Enoyl reductase (ER) domain-containing protein (NCU08768) in Neurospora crassa

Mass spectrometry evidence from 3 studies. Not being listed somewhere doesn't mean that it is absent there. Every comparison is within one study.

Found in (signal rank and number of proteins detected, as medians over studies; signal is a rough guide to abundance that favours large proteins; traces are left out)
- cultured cells  no. 1800 of 3200 (2 studies, 1300 to 2400)
- mycelium  no. 2100 of 3600 (1 study)
- conidia  no. 2300 of 3600 (1 study)